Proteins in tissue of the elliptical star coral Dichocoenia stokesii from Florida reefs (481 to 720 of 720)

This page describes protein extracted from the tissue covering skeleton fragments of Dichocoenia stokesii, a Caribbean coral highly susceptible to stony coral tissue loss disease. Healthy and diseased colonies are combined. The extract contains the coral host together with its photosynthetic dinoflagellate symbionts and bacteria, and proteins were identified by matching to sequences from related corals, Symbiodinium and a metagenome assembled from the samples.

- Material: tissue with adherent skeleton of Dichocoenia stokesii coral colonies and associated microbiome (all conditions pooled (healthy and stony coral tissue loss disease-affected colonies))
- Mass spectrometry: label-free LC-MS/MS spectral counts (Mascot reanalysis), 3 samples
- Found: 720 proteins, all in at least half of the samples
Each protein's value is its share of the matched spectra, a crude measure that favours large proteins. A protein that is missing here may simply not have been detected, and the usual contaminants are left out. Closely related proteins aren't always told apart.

Rank	Id	Protein name	Organism	Amount (%)
481	PMEA_00033345	Dolichyl-diphosphooligosaccharide--protein glycosyltransferase subunit 1	Pocillopora meandrina	0.05
482	A0A2B4SDB8	NADH-ubiquinone oxidoreductase 75 kDa subunit, mitochondrial	Stylophora pistillata	0.05
483	A0A9W9YK40	EH domain-containing protein 4	Desmophyllum pertusum	0.05
484	A0A2B4S0V2	Nucleolar protein 56	Stylophora pistillata	0.05
485	Rpl23a	60S ribosomal protein L23a	Stylophora pistillata	0.05
486	PMEA_00022171	Sarcosine dehydrogenase	Pocillopora meandrina	0.05
487	OS493_009853	Sorbitol dehydrogenase	Desmophyllum pertusum	0.05
488	A0AAD9QHS3	DBH-like monooxygenase protein 1-like protein	Acropora cervicornis	0.05
489	gelsolin	Gelsolin-like protein 2	Stylophora pistillata	0.049
490	A0A2B4SUJ3	SWI/SNF-related matrix-associated actin-dependent regulator of chromatin subfamily A member 5	Stylophora pistillata	0.049
491	A0ABN8QFG2	choline-phosphate cytidylyltransferase	Porites evermanni	0.049
492	A0A2B4RW91	Nascent polypeptide-associated complex subunit alpha	Stylophora pistillata	0.049
493	P5673_014959	Citrate transport protein	Acropora cervicornis	0.049
494	P5673_007503	Oxysterol-binding protein	Acropora cervicornis	0.049
495	PEVE_00027708	BHLH domain-containing protein	Porites evermanni	0.049
496	P5673_015511	proline--tRNA ligase	Acropora cervicornis	0.049
497	A0AAD9R7M4	Pre-mRNA-processing factor 19	Acropora cervicornis	0.049
498	NR2F1	COUP transcription factor 1	Desmophyllum pertusum	0.049
499	PEVE_00011452	Large ribosomal subunit protein eL31	Porites evermanni	0.049
500	PLOB_00026159	Histidine kinase/HSP90-like ATPase domain-containing protein	Porites lobata	0.049
501	PLOB_00008978	Dynein heavy chain, cytoplasmic	Porites lobata	0.049
502	Hdlbp	Vigilin	Stylophora pistillata	0.048
503	A0A2B4RNK0	Rab GDP dissociation inhibitor	Stylophora pistillata	0.046
504	PMEA_00014367	60S ribosomal protein L27	Pocillopora meandrina	0.046
505	A0A2B4SI59	Probable quinone oxidoreductase	Stylophora pistillata	0.046
506	A0A9W9ZI24	Ribosomal protein L15	Desmophyllum pertusum	0.046
507	A0AAU9X5E0	40S ribosomal protein S15a	Pocillopora meandrina	0.046
508	A0A2B4S0L7	Brefeldin A-inhibited guanine nucleotide-exchange protein 1	Stylophora pistillata	0.046
509	PMEA_00027184	Delta-1-pyrroline-5-carboxylate synthase	Pocillopora meandrina	0.046
510	HADH	Hydroxyacyl-coenzyme A dehydrogenase, mitochondrial	Stylophora pistillata	0.046
511	A0A2B4S377	Polyubiquitin-C	Stylophora pistillata	0.046
512	PMEA_00025692	Uncharacterized protein	Pocillopora meandrina	0.046
513	A0A2B4S254	Isocitrate dehydrogenase	Stylophora pistillata	0.046
514	PMEA_00006788	cAMP-dependent protein kinase	Pocillopora meandrina	0.046
515	A0A2B4SMR1	Proteasome subunit beta	Stylophora pistillata	0.045
516	PMEA_00023751	CDGSH iron-sulfur domain-containing protein 2 homologue	Pocillopora meandrina	0.045
517	esyt3	Extended synaptotagmin-3	Stylophora pistillata	0.045
518	MTCH2	Mitochondrial carrier-like 2	Stylophora pistillata	0.045
519	A0AAD9UZ17	F-actin-capping protein subunit alpha	Acropora cervicornis	0.045
520	A0A2B4S4D9	Heterogeneous nuclear ribonucleoprotein U-like protein 1	Stylophora pistillata	0.045
521	Slc1a2	Amino acid transporter	Stylophora pistillata	0.045
522	A0AAD9QLL2	small monomeric GTPase	Acropora cervicornis	0.045
523	PMEA_00019011	Coactosin-like protein	Pocillopora meandrina	0.045
524	A0A2B4RY12	Calpain-5	Stylophora pistillata	0.045
525	PMEA_00033714	Protein transport protein Sec24C-like	Pocillopora meandrina	0.045
526	ERP29	Endoplasmic reticulum resident protein 29	Desmophyllum pertusum	0.045
527	PMEA_00029159	Septin	Pocillopora meandrina	0.045
528	A0A2B4SS65	Transcriptional activator protein Pur-alpha	Stylophora pistillata	0.045
529	A0A2B4RKY3	Maestro heat-like repeat-containing protein family member 1	Stylophora pistillata	0.045
530	A0A2B4S9J3	S-formylglutathione hydrolase	Stylophora pistillata	0.045
531	A0A2B4T1K0	Large ribosomal subunit protein uL13	Stylophora pistillata	0.045
532	P5673_015500	Villin-1	Acropora cervicornis	0.045
533	ran	GTP-binding nuclear protein	Stylophora pistillata	0.045
534	UBA1	E1 ubiquitin-activating enzyme	Stylophora pistillata	0.043
535	Snx4	Sorting nexin-4	Stylophora pistillata	0.043
536	SNTB1	Beta-1-syntrophin	Stylophora pistillata	0.043
537	A0AAD9V3F8	non-specific serine/threonine protein kinase	Acropora cervicornis	0.043
538	AWC38_SpisGene7355	Allene oxide synthase-lipoxygenase protein	Stylophora pistillata	0.043
539	P5673_020915	Serine/threonine-protein phosphatase	Acropora cervicornis	0.043
540	A0A2B4RUN6	Eukaryotic translation initiation factor 3 subunit E	Stylophora pistillata	0.043
541	PMEA_00028214	proteasome endopeptidase complex	Pocillopora meandrina	0.038
542	A0ABN8R9T0	Amidase domain-containing protein	Porites lobata	0.038
543	PMEA_00023698	Cytochrome P450	Pocillopora meandrina	0.038
544	A0A2B4RIB9	Mitogen-activated protein kinase	Stylophora pistillata	0.038
545	PMEA_00009888	Dynactin subunit 1	Pocillopora meandrina	0.038
546	PMEA_00028251	Uncharacterized protein	Pocillopora meandrina	0.038
547	A0AAD9QMA3	arginine--tRNA ligase	Acropora cervicornis	0.038
548	PMEA_00030035	ATP-dependent 6-phosphofructokinase	Pocillopora meandrina	0.038
549	PMEA_00035293	L-type lectin-like domain-containing protein	Pocillopora meandrina	0.038
550	PMEA_00019887	Fumarylacetoacetase-like C-terminal domain-containing protein	Pocillopora meandrina	0.038
551	PMEA_00033684	Alpha-mannosidase 2C1	Pocillopora meandrina	0.038
552	A0A9X0CL20	V-type proton ATPase subunit H	Desmophyllum pertusum	0.038
553	A0AAD9R3E4	Protein HID1	Acropora cervicornis	0.038
554	PMEA_00012112	Uncharacterized protein	Pocillopora meandrina	0.038
555	A0A2B4RNV5	26S proteasome non-ATPase regulatory subunit 13	Stylophora pistillata	0.038
556	PMEA_00008290	G domain-containing protein	Pocillopora meandrina	0.036
557	A0A2B4S3U0	LIM domain-containing protein	Stylophora pistillata	0.036
558	A0A2B4RWR4	Ankyrin repeat domain-containing protein 13D	Stylophora pistillata	0.036
559	A0A2B4SW75	Epsin-2	Stylophora pistillata	0.036
560	A0AAD9UYP2	Charged multivesicular body protein 4b	Acropora cervicornis	0.036
561	A0AAU9X5D4	ADP-ribosylation factor-like protein 8B	Pocillopora meandrina	0.036
562	PMEA_00012027	Large ribosomal subunit protein uL6	Pocillopora meandrina	0.036
563	A0A2B4RUV7	Glycine--tRNA ligase	Stylophora pistillata	0.036
564	gss	Glutathione synthetase	Stylophora pistillata	0.036
565	A0A2B4SX12	Uncharacterized protein	Stylophora pistillata	0.036
566	OS493_004787	Uncharacterized protein	Desmophyllum pertusum	0.036
567	PMEA_00001573	PCI domain-containing protein	Pocillopora meandrina	0.036
568	PEVE_00024848	BTB domain-containing protein	Porites evermanni	0.036
569	A0ABN8LGJ4	Phosphodiesterase delta-like protein	Porites evermanni	0.036
570	SEC22B	Vesicle-trafficking protein SEC22b	Desmophyllum pertusum	0.036
571	A0A2B4RUS6	Mannose-1-phosphate guanyltransferase alpha	Stylophora pistillata	0.036
572	PMEA_00028267	Beta-catenin-interacting ICAT domain-containing protein	Pocillopora meandrina	0.036
573	A0A2B4S5S0	14-3-3 protein beta/alpha	Stylophora pistillata	0.036
574	PMEA_00018071	AAA+ ATPase domain-containing protein	Pocillopora meandrina	0.036
575	A0AAU9WDV1	G protein-coupled receptor kinase	Pocillopora meandrina	0.036
576	OS493_015981	isocitrate lyase	Desmophyllum pertusum	0.036
577	A0A2B4RFK1	Acetyltransferase component of pyruvate dehydrogenase complex	Stylophora pistillata	0.036
578	CORO6	Coronin	Stylophora pistillata	0.036
579	PMEA_00018790	2,3-bisphosphoglycerate-independent phosphoglycerate mutase	Pocillopora meandrina	0.036
580	A0A2B4SC81	FACT complex subunit SSRP1	Stylophora pistillata	0.036
581	PGM1	phosphoglucomutase (alpha-D-glucose-1,6-bisphosphate-dependent)	Stylophora pistillata	0.036
582	PMEA_00022318	EF-hand domain-containing protein	Pocillopora meandrina	0.036
583	A0A2B4RMG5	Tyrosine-protein kinase	Stylophora pistillata	0.036
584	PMEA_00031691	Echinoderm microtubule-associated protein-like 6	Pocillopora meandrina	0.036
585	PMEA_00027403	60S ribosomal protein L13	Pocillopora meandrina	0.036
586	A0A2B4RXW1	Glycogen debranching enzyme	Stylophora pistillata	0.036
587	P5673_003122	Sorting nexin-8	Acropora cervicornis	0.036
588	PMEA_00006612	GTP:AMP phosphotransferase, mitochondrial	Pocillopora meandrina	0.036
589	A0A2B4RI32	Derlin	Stylophora pistillata	0.036
590	DOCK1	Dedicator of cytokinesis protein 1	Stylophora pistillata	0.036
591	FMOGS-OX3	Flavin-containing monooxygenase	Stylophora pistillata	0.036
592	RPL3	60S ribosomal protein L3	Stylophora pistillata	0.036
593	PMEA_00019768	Long-chain-fatty-acid--CoA ligase	Pocillopora meandrina	0.036
594	A0A2B4SQ43	Cytohesin-1	Stylophora pistillata	0.036
595	A0AAD9V6V4	High mobility group-T protein	Acropora cervicornis	0.036
596	A0A2B4SJU0	Large ribosomal subunit protein eL24	Stylophora pistillata	0.036
597	OS493_009222	Xylose isomerase	Desmophyllum pertusum	0.035
598	P5673_017215	Epidermal retinol dehydrogenase 2	Acropora cervicornis	0.035
599	Pdia6	protein disulfide-isomerase	Stylophora pistillata	0.035
600	A0A2B4SM26	Eukaryotic peptide chain release factor GTP-binding subunit ERF3B	Stylophora pistillata	0.035
601	P5673_026586	Disco-interacting protein 2-like protein C	Acropora cervicornis	0.035
602	IDH1	Isocitrate dehydrogenase	Desmophyllum pertusum	0.035
603	AWC38_SpisGene18195	Bifunctional 3'-phosphoadenosine 5'-phosphosulfate synthase	Stylophora pistillata	0.035
604	ilvbl	2-hydroxyacyl-CoA lyase 2	Stylophora pistillata	0.035
605	Aldh6a1	methylmalonate-semialdehyde dehydrogenase (CoA acylating)	Stylophora pistillata	0.035
606	PLOB_00011272	Actin-related protein 2/3 complex subunit 3	Porites lobata	0.035
607	A0ABN8MKQ6	26S proteasome non-ATPase regulatory subunit 6	Porites evermanni	0.035
608	SUCLA2	Succinate--CoA ligase	Stylophora pistillata	0.035
609	OS493_009735	Dystrophin	Desmophyllum pertusum	0.035
610	PMEA_00013095	UTP--glucose-1-phosphate uridylyltransferase	Pocillopora meandrina	0.035
611	SUMO1	Small ubiquitin-related modifier	Stylophora pistillata	0.035
612	P5673_016025	fumarate hydratase	Acropora cervicornis	0.035
613	A0A2B4SQP1	Histone-binding protein RBBP7	Stylophora pistillata	0.035
614	PMEA_00023668	Ribosomal protein	Pocillopora meandrina	0.035
615	Selenbp1	Selenium-binding protein 1	Stylophora pistillata	0.035
616	P5673_002380	T-complex protein 1 subunit eta	Acropora cervicornis	0.035
617	pdi-2	Protein disulfide-isomerase	Stylophora pistillata	0.035
618	P5673_017723	Allene oxide synthase-lipoxygenase protein	Acropora cervicornis	0.035
619	Api5	Apoptosis inhibitor 5	Stylophora pistillata	0.035
620	bhmt	Betaine--homocysteine S-methyltransferase 1	Xenopus laevis	0.035
621	A0AAD9QX13	Eukaryotic translation initiation factor 3 subunit D	Acropora cervicornis	0.035
622	P5673_024600	Copine-3	Acropora cervicornis	0.035
623	P5673_004611	ATP synthase peripheral stalk subunit OSCP, mitochondrial	Acropora cervicornis	0.035
624	P5673_008842	Far upstream element-binding protein 1	Acropora cervicornis	0.035
625	A0A9W9ZQQ4	Myosin regulatory light polypeptide 9	Desmophyllum pertusum	0.035
626	PMEA_00009504	C2 domain-containing protein	Pocillopora meandrina	0.028
627	A0AAU9W5V2	WH1 domain-containing protein	Pocillopora meandrina	0.028
628	PMEA_00015435	Peptidase M24 domain-containing protein	Pocillopora meandrina	0.028
629	PMEA_00018501	Small ribosomal subunit protein eS17	Pocillopora meandrina	0.028
630	PMEA_00026703	Non-specific serine/threonine protein kinase	Pocillopora meandrina	0.028
631	A0ABN8LW72	Gelsolin-like domain-containing protein	Porites evermanni	0.028
632	A0AAD9Q0M4	Inverted formin-2	Acropora cervicornis	0.028
633	PMEA_00020277	Biogenesis of lysosome-related organelles complex 1 subunit 7	Pocillopora meandrina	0.028
634	A0A2B4S6E3	beta-N-acetylhexosaminidase	Stylophora pistillata	0.028
635	A0AAU9XYK2	26S proteasome non-ATPase regulatory subunit 7	Pocillopora meandrina	0.028
636	PMEA_00007446	Caspase-3	Pocillopora meandrina	0.028
637	PMEA_00014754	Uncharacterized protein	Pocillopora meandrina	0.028
638	A0A2B4SFF2	Guanine nucleotide exchange factor VAV3	Stylophora pistillata	0.028
639	PMEA_00028521	GDP-mannose 4,6 dehydratase	Pocillopora meandrina	0.028
640	A0A2B4SIG3	BolA-like protein 2	Stylophora pistillata	0.028
641	PMEA_00007510	Nck-associated protein 1	Pocillopora meandrina	0.028
642	PMEA_00018772	Dipeptidyl peptidase 1	Pocillopora meandrina	0.028
643	PMEA_00024610	Fibrinogen C-terminal domain-containing protein	Pocillopora meandrina	0.028
644	PMEA_00006385	glutamate carboxypeptidase II	Pocillopora meandrina	0.028
645	A0AAD9QDL6	CUB and peptidase domain-containing protein 1	Acropora cervicornis	0.028
646	A0AAD9R7C1	Lissencephaly-1 homolog	Acropora cervicornis	0.028
647	A0A2B4RFT3	Peripheral plasma membrane protein CASK	Stylophora pistillata	0.028
648	A0A2B4S6Q6	WASH complex subunit strumpellin	Stylophora pistillata	0.028
649	A0A2B4S7Q9	Reticulocyte-binding protein 2-like a	Stylophora pistillata	0.028
650	PMEA_00007338	V-type proton ATPase subunit C	Pocillopora meandrina	0.028
651	A0A2B4SVJ6	Aspartyl aminopeptidase	Stylophora pistillata	0.028
652	A0A2B4R4D8	E3 ubiquitin-protein ligase TRIM71	Stylophora pistillata	0.028
653	P5673_019368	Glutathione hydrolase 1 proenzyme	Acropora cervicornis	0.028
654	PEVE_00018569	fructose-bisphosphatase	Porites evermanni	0.028
655	A0A2B4RBG7	Malectin	Stylophora pistillata	0.028
656	A0ABN8PF01	Ras-related protein Rab-18-B	Porites lobata	0.028
657	PMEA_00002099	Spermatogenesis-associated protein 20-like TRX domain-containing protein	Pocillopora meandrina	0.028
658	PEVE_00019361	Transaldolase	Porites evermanni	0.028
659	PMEA_00010099	RRM domain-containing protein	Pocillopora meandrina	0.028
660	PMEA_00000805	Lysine--tRNA ligase	Pocillopora meandrina	0.028
661	PLOB_00000658	Enoyl reductase (ER) domain-containing protein	Porites lobata	0.028
662	A0A2B4RZV3	60S ribosomal protein L32	Stylophora pistillata	0.028
663	A0AAD9VGX8	Inositol polyphosphate 5-phosphatase K	Acropora cervicornis	0.027
664	A0A2B4RCG5	SHC-transforming protein 4	Stylophora pistillata	0.027
665	Adarb1	Double-stranded RNA-specific editase 1	Stylophora pistillata	0.027
666	PMEA_00017755	WASH complex subunit 4	Pocillopora meandrina	0.027
667	GSTM3	glutathione transferase	Stylophora pistillata	0.027
668	A0A2B4RR63	Carboxymuconolactone decarboxylase-like domain-containing protein	Stylophora pistillata	0.027
669	A0A2B4SEK4	Polyhomeotic-like protein 1	Stylophora pistillata	0.027
670	A0A2B4SYH2	Mitochondrial import receptor subunit TOM70	Stylophora pistillata	0.027
671	Akr7a2	Aflatoxin B1 aldehyde reductase member 2	Stylophora pistillata	0.027
672	A0ABN8MFH4	Large ribosomal subunit protein eL14	Porites evermanni	0.027
673	A0A2B4RA39	Mitochondrial amidoxime reducing component 2	Stylophora pistillata	0.027
674	PA2G4	Proliferation-associated protein 2G4	Desmophyllum pertusum	0.027
675	CKB	Creatine kinase B-type	Stylophora pistillata	0.027
676	A0A2B4S9N8	2-oxoglutarate dehydrogenase complex component E1	Stylophora pistillata	0.027
677	A0A2B4S442	V-type proton ATPase subunit F	Stylophora pistillata	0.027
678	eno1	Alpha-enolase	Xenopus laevis	0.027
679	A0A2B4SZB7	Nuclear migration protein nudC	Stylophora pistillata	0.027
680	AWC38_SpisGene8949	3-hydroxyanthranilate 3,4-dioxygenase	Stylophora pistillata	0.027
681	A0A2B4S2R7	Dihydrolipoyllysine-residue succinyltransferase component of 2-oxoglutarate dehydrogenase complex, mitochondrial	Stylophora pistillata	0.027
682	A0AAD9QP72	Small nuclear ribonucleoprotein Sm D1	Acropora cervicornis	0.027
683	A0A2B4SPU5	Vacuolar protein sorting-associated protein 29	Stylophora pistillata	0.027
684	AWC38_SpisGene11015	Leucine-rich repeat protein soc-2-like	Stylophora pistillata	0.027
685	PMEA_00002043	Eukaryotic translation initiation factor 3 subunit L	Pocillopora meandrina	0.027
686	PEVE_00010882	Gamma-amino-N-butyrate transaminase	Porites evermanni	0.027
687	PMEA_00025579	TOG domain-containing protein	Pocillopora meandrina	0.027
688	TBL3_1	Transducin (Beta)-like 3	Desmophyllum pertusum	0.027
689	A0A2B4RR92	Isocitrate dehydrogenase	Stylophora pistillata	0.027
690	A0ABN8MZT4	Phosphomannomutase	Porites lobata	0.027
691	P5673_012356	Glutathionyl-hydroquinone reductase YqjG	Acropora cervicornis	0.027
692	A0A2B4RVW6	Adenosylhomocysteinase	Stylophora pistillata	0.027
693	PEVE_00030013	Hydroxysteroid dehydrogenase-like protein 2	Porites evermanni	0.027
694	A0A2B4SLE3	Proteasome subunit alpha type	Stylophora pistillata	0.027
695	PMEA_00000757	L-fucose kinase	Pocillopora meandrina	0.027
696	Fam49b	Protein FAM49B	Stylophora pistillata	0.027
697	P5673_014793	Sorcin	Acropora cervicornis	0.027
698	A0A2B4R4C2	Dipeptidyl peptidase 3	Stylophora pistillata	0.027
699	P5673_007387	Heterogeneous nuclear ribonucleoprotein F	Acropora cervicornis	0.027
700	Pdpk1	3-phosphoinositide-dependent protein kinase 1	Stylophora pistillata	0.027
701	PMEA_00032933	Sushi, von Willebrand factor type A, EGF and pentraxin domain-containing protein 1-like	Pocillopora meandrina	0.027
702	A0A2B4RWW9	Proteasome subunit beta	Stylophora pistillata	0.027
703	OS493_016708	beta-N-acetylhexosaminidase	Desmophyllum pertusum	0.027
704	PMEA_00010466	Prefoldin subunit 6	Pocillopora meandrina	0.027
705	Mest	Mesoderm-specific transcript protein	Stylophora pistillata	0.027
706	A0ABN8MHI1	FACT complex subunit	Porites evermanni	0.027
707	A0A2B4SF30	UDP-glucose 4-epimerase	Stylophora pistillata	0.027
708	P5673_029748	Laminin subunit alpha	Acropora cervicornis	0.027
709	A0A2B4S0P7	Acidic leucine-rich nuclear phosphoprotein 32 family member A	Stylophora pistillata	0.027
710	PEVE_00015875	DZF domain-containing protein	Porites evermanni	0.027
711	tubb4	Tubulin beta chain	Stylophora pistillata	0.027
712	rpl35a	Large ribosomal subunit protein eL33	Stylophora pistillata	0.027
713	OS493_020195	FERM domain-containing protein	Desmophyllum pertusum	0.027
714	P5673_002445	60S ribosomal protein L26	Acropora cervicornis	0.027
715	A0A2B4SLG2	60S ribosomal protein L18a	Stylophora pistillata	0.027
716	SORBS3	Vinexin	Stylophora pistillata	0.027
717	A0A2B4RTB4	Large ribosomal subunit protein eL21	Stylophora pistillata	0.027
718	A0ABN8LKK6	trans-L-3-hydroxyproline dehydratase	Porites evermanni	0.027
719	A0AAD9PYE4	3-hydroxypropionyl-coenzyme A dehydratase	Acropora cervicornis	0.027
720	P5673_002690	Succinate--CoA ligase	Acropora cervicornis	0.027